Title: HNM1 (Choline transporter), Saccharomyces cerevisiae

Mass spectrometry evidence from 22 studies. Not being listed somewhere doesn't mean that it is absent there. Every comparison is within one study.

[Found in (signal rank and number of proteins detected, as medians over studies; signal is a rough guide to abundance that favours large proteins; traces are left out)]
- cultured cells	#2000 of 3800 (14 studies, middle half 1700 to 2300)

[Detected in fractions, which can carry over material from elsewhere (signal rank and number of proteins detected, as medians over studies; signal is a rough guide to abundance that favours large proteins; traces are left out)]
- cultured cells, vacuolar membrane	#690 of 2600 (1 study)

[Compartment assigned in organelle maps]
- plasma membrane	yeast cells

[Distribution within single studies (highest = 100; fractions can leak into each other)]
- fractions of cultured cells: 12,000 g pellet 100, 6,000 g pellet 96, 1,000 g pellet 83, 3,000 g pellet 73, down to 78,000 g pellet 8

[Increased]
- nitrogen limitation (C/N 30) vs carbon limitation — Saccharomyces cerevisiae chemostat cultures at dilution rate 0.2 per hour — 1.4x (n=2)
- antimycin A vs no antimycin A, 20 h glucose starvation — haploid Saccharomyces cerevisiae cells grown in SCD medium — 2.2x (n=4)
- vps1 deletion vs wild type — vacuoles isolated from Saccharomyces cerevisiae cells — 4.8x (n=3)

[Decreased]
- tunicamycin (4 h) vs untreated — wild-type Saccharomyces cerevisiae cells grown in SCD medium — 2x (n=4)
- rpn4 deletion vs wild type, both untreated — wild-type Saccharomyces cerevisiae cells grown in SCD medium — 1.6x (n=4)
- ups1Δ vs wild type — Saccharomyces cerevisiae cells grown in synthetic complete glucose medium — 2.2x (n=4)
- 2 h glycerol at 37°C vs glucose, wild type — Saccharomyces cerevisiae BY4741 cells — 2.5x (n=4)
- 8 mM DTT (2 h) vs untreated — whole-cell homogenate of Saccharomyces cerevisiae (strain SSY122) cells grown in SCD medium — 1.9x (n=3)
- ethanol vs glucose as carbon source, wild type — Saccharomyces cerevisiae cells — 1.7x (n=4)
- PSD1 overexpression import stress vs no stress — whole-cell lysates of W303 yeast expressing V5-Pdr3 — 1.6x (n=3)
- prior heat shock vs no heat shock, 1 h glucose starvation — haploid Saccharomyces cerevisiae cells grown in SCD medium — 2.3x (n=4)
- prior heat shock vs no heat shock, 1 h glucose starvation with antimycin A — haploid Saccharomyces cerevisiae cells grown in SCD medium — 1.9x (n=4)
- prior heat shock vs no heat shock, 20 h glucose starvation with antimycin A — haploid Saccharomyces cerevisiae cells grown in SCD medium — 2.1x (n=4)

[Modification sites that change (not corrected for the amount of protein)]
- S19 phosphorylation (P19807): starvation vs exponential growth — Saccharomyces cerevisiae BY4741 cells — 23x lower (n=2)
- S22 phosphorylation (P19807): nitrogen starvation vs exponential growth, wild type — Saccharomyces cerevisiae wild-type cells grown in synthetic dextrose complete medium — 1.9x lower (n=6)
- S22 phosphorylation (P19807): starvation vs exponential growth — Saccharomyces cerevisiae BY4741 cells — 26x lower (n=2)
- S42 phosphorylation (P19807): 8 days of starvation vs exponential growth, both untreated — Saccharomyces cerevisiae cells grown in SD medium — quantified only in exponential untreated (n=3)
- S42 phosphorylation (P19807): starvation vs exponential growth — Saccharomyces cerevisiae BY4741 cells — 24x lower (n=2)
- S545 phosphorylation (P19807): nitrogen starvation vs exponential growth, wild type — Saccharomyces cerevisiae wild-type cells grown in synthetic dextrose complete medium — 1.6x higher (n=6)
- S545 phosphorylation (P19807): starvation vs exponential growth — Saccharomyces cerevisiae BY4741 cells — 21x lower (n=2)
- S549 phosphorylation (P19807): starvation vs exponential growth — Saccharomyces cerevisiae BY4741 cells — 13x lower (n=2)
- S9 phosphorylation (P19807): starvation vs exponential growth — Saccharomyces cerevisiae BY4741 cells — 81x lower (n=2)